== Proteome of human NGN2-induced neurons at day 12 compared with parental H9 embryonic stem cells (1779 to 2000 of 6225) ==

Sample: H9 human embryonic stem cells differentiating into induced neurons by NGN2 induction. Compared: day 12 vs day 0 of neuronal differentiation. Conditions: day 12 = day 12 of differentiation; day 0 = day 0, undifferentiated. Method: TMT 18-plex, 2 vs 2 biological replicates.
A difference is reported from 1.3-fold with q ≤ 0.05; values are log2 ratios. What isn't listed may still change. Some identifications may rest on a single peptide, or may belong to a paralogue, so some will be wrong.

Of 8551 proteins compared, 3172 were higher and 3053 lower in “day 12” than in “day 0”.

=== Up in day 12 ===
• GDF11 Growth/differentiation factor 11 [O95390]; +1.7, 2/2 agree
• ERCC1 DNA excision repair protein ERCC-1 [P07992]; +1.7, 2/2 agree
• FXYD6 FXYD domain-containing ion transport regulator 6 [Q9H0Q3]; +1.7, 2/2 agree
• SLC12A2 Solute carrier family 12 member 2 [P55011]; +1.7, 2/2 agree
• PRKAR2A cAMP-dependent protein kinase type II-alpha regulatory subunit [P13861]; +1.7, 2/2 agree
• MPRIP Myosin phosphatase Rho-interacting protein [Q6WCQ1]; +1.7, 2/2 agree
• CYB5D2 Neuferricin [Q8WUJ1]; +1.7, 2/2 agree
• GUK1 Guanylate kinase [Q16774]; +1.7, 2/2 agree
• IL17RC Interleukin-17 receptor C [Q8NAC3]; +1.7, 2/2 agree
• EPB41L5 Band 4.1-like protein 5 [Q9HCM4]; +1.7, 2/2 agree
• ZNF512 Zinc finger protein 512 [Q96ME7]; +1.7, 2/2 agree
• ABCB1 ATP-dependent translocase ABCB1 [P08183]; +1.7, 2/2 agree
• HIVEP2 Transcription factor HIVEP2 [P31629]; +1.7, 2/2 agree
• MT-ND5 NADH-ubiquinone oxidoreductase chain 5 [P03915]; +1.7, 2/2 agree
• TMCC1 Transmembrane and coiled-coil domains protein 1 [O94876]; +1.7, 2/2 agree
• CPS1 Carbamoyl-phosphate synthase [ammonia], mitochondrial [P31327]; +1.7, 2/2 agree
• SLC25A46 Mitochondrial outer membrane protein SLC25A46 [Q96AG3]; +1.7, 2/2 agree
• SYN1 Synapsin-1 [P17600]; +1.7, 2/2 agree
• FLRT3 Leucine-rich repeat transmembrane protein FLRT3 [Q9NZU0]; +1.7, 2/2 agree
• THBS4 Thrombospondin-4 [P35443]; +1.7, 2/2 agree
• RABGAP1 Rab GTPase-activating protein 1 [Q9Y3P9]; +1.7, 2/2 agree
• WIPF1 WAS/WASL-interacting protein family member 1 [O43516]; +1.7, 2/2 agree
• PYGB Glycogen phosphorylase, brain form [P11216]; +1.7, 2/2 agree
• TTC3 E3 ubiquitin-protein ligase TTC3 [P53804]; +1.7, 2/2 agree
• MYEF2 Myelin expression factor 2 [Q9P2K5]; +1.7, 2/2 agree
• HOOK3 Protein Hook homolog 3 [Q86VS8]; +1.7, 2/2 agree
• SBF1 Myotubularin-related protein 5 [O95248]; +1.7, 2/2 agree
• RBBP9 Serine hydrolase RBBP9 [O75884]; +1.7, 2/2 agree
• DISP3 Protein dispatched homolog 3 [Q9P2K9]; +1.7, 2/2 agree
• SEMA4G Semaphorin-4G [Q9NTN9]; +1.7, 2/2 agree
• BAX Apoptosis regulator BAX [Q07812]; +1.7, 2/2 agree
• UBE2L6 Ubiquitin/ISG15-conjugating enzyme E2 L6 [O14933]; +1.7, 2/2 agree
• FGFRL1 Fibroblast growth factor receptor-like 1 [Q8N441]; +1.7, 2/2 agree
• B3GAT3 Galactosylgalactosylxylosylprotein 3-beta-glucuronosyltransferase 3 [O94766]; +1.7, 2/2 agree
• TCAF1 TRPM8 channel-associated factor 1 [Q9Y4C2]; +1.7, 2/2 agree
• NATD1 Protein NATD1 [Q8N6N6]; +1.7, 2/2 agree
• ACTR10 Actin-related protein 10 [Q9NZ32]; +1.7, 2/2 agree
• TACC2 Transforming acidic coiled-coil-containing protein 2 [O95359]; +1.7, 2/2 agree
• TSC22D2 TSC22 domain family protein 2 [O75157]; +1.7, 2/2 agree
• DOP1B Protein DOP1B [Q9Y3R5]; +1.6, 2/2 agree
• TTC5 Tetratricopeptide repeat protein 5 [Q8N0Z6]; +1.6, 2/2 agree
• EFNA5 Ephrin-A5 [P52803]; +1.6, 2/2 agree
• MSI1 RNA-binding protein Musashi homolog 1 [O43347]; +1.6, 2/2 agree
• NUCB2 Nucleobindin-2 [P80303]; +1.6, 2/2 agree
• DAZAP2 DAZ-associated protein 2 [Q15038]; +1.6, 2/2 agree
• MYL4 Myosin light chain 4 [P12829]; +1.6, 2/2 agree
• ARHGAP42 Rho GTPase-activating protein 42 [A6NI28]; +1.6, 2/2 agree
• OCRL Inositol polyphosphate 5-phosphatase OCRL [Q01968]; +1.6, 2/2 agree
• SEMA5B Semaphorin-5B [Q9P283]; +1.6, 2/2 agree
• PCDHB14 Protocadherin beta-14 [Q9Y5E9]; +1.6, 2/2 agree
• SLC35B4 Nucleotide sugar transporter SLC35B4 [Q969S0]; +1.6, 2/2 agree
• GNPDA2 Glucosamine-6-phosphate deaminase 2 [Q8TDQ7]; +1.6, 2/2 agree
• ATP8A2 Phospholipid-transporting ATPase IB [Q9NTI2]; +1.6, 2/2 agree
• C10orf53 UPF0728 protein C10orf53 [Q8N6V4]; +1.6, 2/2 agree
• CRYZL1 Quinone oxidoreductase-like protein 1 [O95825]; +1.6, 2/2 agree
• VPS36 Vacuolar protein-sorting-associated protein 36 [Q86VN1]; +1.6, 2/2 agree
• PC Pyruvate carboxylase, mitochondrial [P11498]; +1.6, 2/2 agree
• PNMA2 Paraneoplastic antigen Ma2 [Q9UL42]; +1.6, 2/2 agree
• STAM Signal transducing adapter molecule 1 [Q92783]; +1.6, 2/2 agree
• ESD S-formylglutathione hydrolase [P10768]; +1.6, 2/2 agree
• SNX4 Sorting nexin-4 [O95219]; +1.6, 2/2 agree
• CUL5 Cullin-5 [Q93034]; +1.6, 2/2 agree
• TBCEL Tubulin-specific chaperone cofactor E-like protein [Q5QJ74]; +1.6, 2/2 agree
• CST3 Cystatin-C [P01034]; +1.6, 2/2 agree
• SLC6A17 Sodium-dependent neutral amino acid transporter SLC6A17 [Q9H1V8]; +1.6, 2/2 agree
• GPSM1 G-protein-signaling modulator 1 [Q86YR5]; +1.6, 2/2 agree
• CDK5 Cyclin-dependent kinase 5 [Q00535]; +1.6, 2/2 agree
• PDE8A High affinity cAMP-specific and IBMX-insensitive 3',5'-cyclic phosphodiesterase 8A [O60658]; +1.6, 2/2 agree
• GNB3 Guanine nucleotide-binding protein G(I)/G(S)/G(T) subunit beta-3 [P16520]; +1.6, 2/2 agree
• MAP1LC3B Microtubule-associated protein 1 light chain 3 beta [Q9GZQ8]; +1.6, 2/2 agree
• GPC1 Glypican-1 [P35052]; +1.6, 2/2 agree
• RIOK3 Serine/threonine-protein kinase RIO3 [O14730]; +1.6, 2/2 agree
• PRPH Peripherin [P41219]; +1.6, 2/2 agree
• APH1B Gamma-secretase subunit APH-1B [Q8WW43]; +1.6, 2/2 agree
• VWA5B2 von Willebrand factor A domain-containing protein 5B2 [Q8N398]; +1.6, 2/2 agree
• BTN2A2 Butyrophilin subfamily 2 member A2 [Q8WVV5]; +1.6, 2/2 agree
• AP2A2 AP-2 complex subunit alpha-2 [O94973]; +1.6, 2/2 agree
• GSDME Gasdermin-E [O60443]; +1.6, 2/2 agree
• C11orf54 Ester hydrolase C11orf54 [Q9H0W9]; +1.6, 2/2 agree
• GID8 Glucose-induced degradation protein 8 homolog [Q9NWU2]; +1.6, 2/2 agree
• PON2 Serum paraoxonase/arylesterase 2 [Q15165]; +1.6, 2/2 agree
• ATP7A Copper-transporting ATPase 1 [Q04656]; +1.6, 2/2 agree
• CCDC93 Coiled-coil domain-containing protein 93 [Q567U6]; +1.6, 2/2 agree
• CILP2 Cartilage intermediate layer protein 2 [Q8IUL8]; +1.6, 2/2 agree
• MACROH2A1 Core histone macro-H2A.1 [O75367]; +1.6, 2/2 agree
• SHF SH2 domain-containing adapter protein F [Q7M4L6]; +1.6, 2/2 agree
• IAH1 Isoamyl acetate-hydrolyzing esterase 1 homolog [Q2TAA2]; +1.6, 2/2 agree
• MIB2 E3 ubiquitin-protein ligase MIB2 [Q96AX9]; +1.6, 2/2 agree
• ST8SIA3 Alpha-N-acetylneuraminate alpha-2,8-sialyltransferase ST8SIA3 [O43173]; +1.6, 2/2 agree
• NBDY Negative regulator of P-body association [A0A0U1RRE5]; +1.6, 2/2 agree
• DUSP15 Dual specificity protein phosphatase 15 [Q9H1R2]; +1.6, 2/2 agree
• DNAAF9 Dynein axonemal assembly factor 9 [Q5TEA3]; +1.6, 2/2 agree
• LARP7 La-related protein 7 [Q4G0J3]; +1.6, 2/2 agree
• KIAA1191 Putative monooxygenase p33MONOX [Q96A73]; +1.6, 2/2 agree
• PRKAR2B cAMP-dependent protein kinase type II-beta regulatory subunit [P31323]; +1.6, 2/2 agree
• IRF2BP2 Interferon regulatory factor 2-binding protein 2 [Q7Z5L9]; +1.6, 2/2 agree
• RAB5B Ras-related protein Rab-5B [P61020]; +1.6, 2/2 agree
• ERCC4 DNA repair endonuclease XPF [Q92889]; +1.6, 2/2 agree
• TRADD Tumor necrosis factor receptor type 1-associated DEATH domain protein [Q15628]; +1.6, 2/2 agree
• ARHGEF12 Rho guanine nucleotide exchange factor 12 [Q9NZN5]; +1.6, 2/2 agree
• NR2C2 Nuclear receptor subfamily 2 group C member 2 [P49116]; +1.6, 2/2 agree
• NUMBL Numb-like protein [Q9Y6R0]; +1.6, 2/2 agree
• CHN1 N-chimaerin [P15882]; +1.6, 2/2 agree
• GNB1 Guanine nucleotide-binding protein G(I)/G(S)/G(T) subunit beta-1 [P62873]; +1.6, 2/2 agree
• TERF2IP Telomeric repeat-binding factor 2-interacting protein 1 [Q9NYB0]; +1.6, 2/2 agree
• CTBS Di-N-acetylchitobiase [Q01459]; +1.6, 2/2 agree
• ADCK5 Uncharacterized aarF domain-containing protein kinase 5 [Q3MIX3]; +1.6, 2/2 agree
• LCORL Ligand-dependent nuclear receptor corepressor-like protein [Q8N3X6]; +1.6, 2/2 agree
• PPME1 Protein phosphatase methylesterase 1 [Q9Y570]; +1.6, 2/2 agree
• CASK Peripheral plasma membrane protein CASK [O14936]; +1.6, 2/2 agree
• BCS1L Mitochondrial chaperone BCS1 [Q9Y276]; +1.6, 2/2 agree

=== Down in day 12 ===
• SEMA6A Semaphorin-6A [Q9H2E6]; -1.6, 2/2 agree
• RIOX1 Ribosomal oxygenase 1 [Q9H6W3]; -1.6, 2/2 agree
• PTPRG Receptor-type tyrosine-protein phosphatase gamma [P23470]; -1.6, 2/2 agree
• UCHL1 Ubiquitin carboxyl-terminal hydrolase isozyme L1 [P09936]; -1.6, 2/2 agree
• RPL6 Large ribosomal subunit protein eL6 [Q02878]; -1.6, 2/2 agree
• CEP70 Centrosomal protein of 70 kDa [Q8NHQ1]; -1.6, 2/2 agree
• RCC2 Protein RCC2 [Q9P258]; -1.6, 2/2 agree
• POLR1A DNA-directed RNA polymerase I subunit RPA1 [O95602]; -1.6, 2/2 agree
• OCIAD2 OCIA domain-containing protein 2 [Q56VL3]; -1.6, 2/2 agree
• PARD6G Partitioning defective 6 homolog gamma [Q9BYG4]; -1.6, 2/2 agree
• NHERF1 Na(+)/H(+) exchange regulatory cofactor NHE-RF1 [O14745]; -1.6, 2/2 agree
• RFC1 Replication factor C subunit 1 [P35251]; -1.6, 2/2 agree
• PTBP1 Polypyrimidine tract-binding protein 1 [P26599]; -1.6, 2/2 agree
• GEMIN4 Gem-associated protein 4 [P57678]; -1.6, 2/2 agree
• MREG Melanoregulin [Q8N565]; -1.6, 2/2 agree
• TRIM11 E3 ubiquitin-protein ligase TRIM11 [Q96F44]; -1.6, 2/2 agree
• RPL27A Large ribosomal subunit protein uL15 [P46776]; -1.6, 2/2 agree
• NECAP2 Adaptin ear-binding coat-associated protein 2 [Q9NVZ3]; -1.6, 2/2 agree
• UTP3 Something about silencing protein 10 [Q9NQZ2]; -1.6, 2/2 agree
• SLITRK4 SLIT and NTRK-like protein 4 [Q8IW52]; -1.6, 2/2 agree
• CFAP298 Cilia- and flagella-associated protein 298 [P57076]; -1.5, 2/2 agree
• ITGAV Integrin alpha-V [P06756]; -1.5, 2/2 agree
• OLFM2 Noelin-2 [O95897]; -1.5, 2/2 agree
• SURF6 Surfeit locus protein 6 [O75683]; -1.5, 2/2 agree
• ANPEP Aminopeptidase N [P15144]; -1.5, 2/2 agree
• TBC1D4 TBC1 domain family member 4 [O60343]; -1.5, 2/2 agree
• PCDHGB7 Protocadherin gamma-B7 [Q9Y5F8]; -1.5, 2/2 agree
• RANGAP1 Ran GTPase-activating protein 1 [P46060]; -1.5, 2/2 agree
• TCERG1 Transcription elongation regulator 1 [O14776]; -1.5, 2/2 agree
• LRRN2 Leucine-rich repeat neuronal protein 2 [O75325]; -1.5, 2/2 agree
• ADSS2 Adenylosuccinate synthetase isozyme 2 [P30520]; -1.5, 2/2 agree
• RANBP2 E3 SUMO-protein ligase RanBP2 [P49792]; -1.5, 2/2 agree
• PLSCR1 Phospholipid scramblase 1 [O15162]; -1.5, 2/2 agree
• RIMKLB Beta-citrylglutamate synthase B [Q9ULI2]; -1.5, 2/2 agree
• PAFAH2 Platelet-activating factor acetylhydrolase 2, cytoplasmic [Q99487]; -1.5, 2/2 agree
• UTP11 Probable U3 small nucleolar RNA-associated protein 11 [Q9Y3A2]; -1.5, 2/2 agree
• NUP210 Nuclear pore membrane glycoprotein 210 [Q8TEM1]; -1.5, 2/2 agree
• MAP4K3 Mitogen-activated protein kinase kinase kinase kinase 3 [Q8IVH8]; -1.5, 2/2 agree
• SNAPC4 snRNA-activating protein complex subunit 4 [Q5SXM2]; -1.5, 2/2 agree
• OFD1 Centriole and centriolar satellite protein OFD1 [O75665]; -1.5, 2/2 agree
• NIBAN2 Protein Niban 2 [Q96TA1]; -1.5, 2/2 agree
• PDSS1 All trans-polyprenyl-diphosphate synthase PDSS1 [Q5T2R2]; -1.5, 2/2 agree
• DZIP3 E3 ubiquitin-protein ligase DZIP3 [Q86Y13]; -1.5, 2/2 agree
• HEPH Hephaestin [Q9BQS7]; -1.5, 2/2 agree
• ABCC5 ATP-binding cassette sub-family C member 5 [O15440]; -1.5, 2/2 agree
• UNC5B Netrin receptor UNC5B [Q8IZJ1]; -1.5, 2/2 agree
• CHMP2B Charged multivesicular body protein 2b [Q9UQN3]; -1.5, 2/2 agree
• WRN Bifunctional 3'-5' exonuclease/ATP-dependent helicase WRN [Q14191]; -1.5, 2/2 agree
• THEMIS2 Protein THEMIS2 [Q5TEJ8]; -1.5, 2/2 agree
• GRSF1 G-rich sequence factor 1 [Q12849]; -1.5, 2/2 agree
• MOCS1 Molybdenum cofactor biosynthesis protein 1 [Q9NZB8]; -1.5, 2/2 agree
• MPHOSPH10 U3 small nucleolar ribonucleoprotein protein MPP10 [O00566]; -1.5, 2/2 agree
• LITAF Lipopolysaccharide-induced tumor necrosis factor-alpha factor [Q99732]; -1.5, 2/2 agree
• TTC39C Tetratricopeptide repeat protein 39C [Q8N584]; -1.5, 2/2 agree
• TMEM209 Transmembrane protein 209 [Q96SK2]; -1.5, 2/2 agree
• UACA Uveal autoantigen with coiled-coil domains and ankyrin repeats [Q9BZF9]; -1.5, 2/2 agree
• EIF2AK4 eIF-2-alpha kinase GCN2 [Q9P2K8]; -1.5, 2/2 agree
• UTP25 U3 small nucleolar RNA-associated protein 25 homolog [Q68CQ4]; -1.5, 2/2 agree
• TROAP Tastin [Q12815]; -1.5, 2/2 agree
• EEF1D Elongation factor 1-delta [P29692]; -1.5, 2/2 agree
• COL12A1 Collagen alpha-1(XII) chain [Q99715]; -1.5, 2/2 agree
• IRAK3 Interleukin-1 receptor-associated kinase 3 [Q9Y616]; -1.5, 2/2 agree
• SLC3A2 Amino acid transporter heavy chain SLC3A2 [P08195]; -1.5, 2/2 agree
• ATG2A Autophagy-related protein 2 homolog A [Q2TAZ0]; -1.5, 2/2 agree
• ELL RNA polymerase II elongation factor ELL [P55199]; -1.5, 2/2 agree
• ZMYND19 Zinc finger MYND domain-containing protein 19 [Q96E35]; -1.5, 2/2 agree
• SERBP1 SERPINE1 mRNA-binding protein 1 [Q8NC51]; -1.5, 2/2 agree
• ZDHHC20 Palmitoyltransferase ZDHHC20 [Q5W0Z9]; -1.5, 2/2 agree
• SCAF11 Protein SCAF11 [Q99590]; -1.5, 2/2 agree
• PLCB2 1-phosphatidylinositol 4,5-bisphosphate phosphodiesterase beta-2 [Q00722]; -1.5, 2/2 agree
• GCHFR GTP cyclohydrolase 1 feedback regulatory protein [P30047]; -1.5, 2/2 agree
• SCARB1 Scavenger receptor class B member 1 [Q8WTV0]; -1.5, 2/2 agree
• IMPDH2 Inosine-5'-monophosphate dehydrogenase 2 [P12268]; -1.5, 2/2 agree
• SRFBP1 Serum response factor-binding protein 1 [Q8NEF9]; -1.5, 2/2 agree
• RNF149 E3 ubiquitin-protein ligase RNF149 [Q8NC42]; -1.5, 2/2 agree
• ENPP5 Ectonucleotide pyrophosphatase/phosphodiesterase family member 5 [Q9UJA9]; -1.5, 2/2 agree
• G3BP1 Ras GTPase-activating protein-binding protein 1 [Q13283]; -1.5, 2/2 agree
• GEMIN7 Gem-associated protein 7 [Q9H840]; -1.5, 2/2 agree
• NOC4L Nucleolar complex protein 4 homolog [Q9BVI4]; -1.5, 2/2 agree
• NACC1 Nucleus accumbens-associated protein 1 [Q96RE7]; -1.5, 2/2 agree
• MVD Diphosphomevalonate decarboxylase [P53602]; -1.5, 2/2 agree
• DNAJA3 DnaJ homolog subfamily A member 3, mitochondrial [Q96EY1]; -1.5, 2/2 agree
• DDX11 ATP-dependent DNA helicase DDX11 [Q96FC9]; -1.5, 2/2 agree
• RPUSD2 Pseudouridylate synthase RPUSD2 [Q8IZ73]; -1.5, 2/2 agree
• DNAAF5 Dynein axonemal assembly factor 5 [Q86Y56]; -1.5, 2/2 agree
• TKT Transketolase [P29401]; -1.5, 2/2 agree
• CDYL Chromodomain Y-like protein [Q9Y232]; -1.5, 2/2 agree
• SNX10 Sorting nexin-10 [Q9Y5X0]; -1.5, 2/2 agree
• CTU2 Cytoplasmic tRNA 2-thiolation protein 2 [Q2VPK5]; -1.5, 2/2 agree
• CIP2A Protein CIP2A [Q8TCG1]; -1.5, 2/2 agree
• RPL23 Large ribosomal subunit protein uL14 [P62829]; -1.5, 2/2 agree
• PHF6 PHD finger protein 6 [Q8IWS0]; -1.5, 2/2 agree
• PPHLN1 Periphilin-1 [Q8NEY8]; -1.5, 2/2 agree
• OGFOD2 2-oxoglutarate and iron-dependent oxygenase domain-containing protein 2 [Q6N063]; -1.5, 2/2 agree
• PDSS2 All trans-polyprenyl-diphosphate synthase PDSS2 [Q86YH6]; -1.5, 2/2 agree
• UNC45A Protein unc-45 homolog A [Q9H3U1]; -1.5, 2/2 agree
• ETV6 Transcription factor ETV6 [P41212]; -1.5, 2/2 agree
• EARS2 Nondiscriminating glutamyl-tRNA synthetase EARS2, mitochondrial [Q5JPH6]; -1.5, 2/2 agree
• FANCD2 Fanconi anemia group D2 protein [Q9BXW9]; -1.5, 2/2 agree
• MMP14 Matrix metalloproteinase-14 [P50281]; -1.5, 2/2 agree
• RPL9 Large ribosomal subunit protein uL6 [P32969]; -1.5, 2/2 agree
• RPL38 Large ribosomal subunit protein eL38 [P63173]; -1.5, 2/2 agree
• KATNA1 Katanin p60 ATPase-containing subunit A1 [O75449]; -1.5, 2/2 agree
• DAB2 Disabled homolog 2 [P98082]; -1.5, 2/2 agree
• ECPAS Proteasome adapter and scaffold protein ECM29 [Q5VYK3]; -1.5, 2/2 agree
• EFEMP1 EGF-containing fibulin-like extracellular matrix protein 1 [Q12805]; -1.5, 2/2 agree
• APEX2 DNA-(apurinic or apyrimidinic site) endonuclease 2 [Q9UBZ4]; -1.5, 2/2 agree
• RIDA 2-iminobutanoate/2-iminopropanoate deaminase [P52758]; -1.5, 2/2 agree
• JAK1 Tyrosine-protein kinase JAK1 [P23458]; -1.5, 2/2 agree
• MTBP Mdm2-binding protein [Q96DY7]; -1.5, 2/2 agree
• PPP1R13L RelA-associated inhibitor [Q8WUF5]; -1.5, 2/2 agree